Trypanosoma cruzi C4B63_95g34 – Putative mitochondrial processing peptidase alpha subunit

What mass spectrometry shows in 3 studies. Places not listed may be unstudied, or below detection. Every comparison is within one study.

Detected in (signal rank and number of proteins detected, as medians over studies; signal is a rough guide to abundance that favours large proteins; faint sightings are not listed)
* cultured cells (Trypanosoma cruzi with Rattus norvegicus) [rank 220 of 3100 (1 study)]
* cultured cells [rank 440 of 3200 (1 study)]
* trypomastigotes [rank 610 of 2300 (1 study)]

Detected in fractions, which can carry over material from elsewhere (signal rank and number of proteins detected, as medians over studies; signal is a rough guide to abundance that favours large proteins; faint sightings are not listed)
* cultured cells, soluble fraction [rank 180 of 2000 (1 study)]

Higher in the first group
* metacyclic trypomastigotes vs epimastigotes — Trypanosoma cruzi Sylvio X10 metacyclic trypomastigotes purified from culture vs Trypanosoma cruzi Sylvio X10 epimastigotes from axenic culture — 1.8× (n=4)
* amastigotes vs epimastigotes — Trypanosoma cruzi Sylvio X10 amastigotes purified from infected H9-C2 cardiomyocyte cultures vs Trypanosoma cruzi Sylvio X10 epimastigotes from axenic culture — 1.7× (n=4)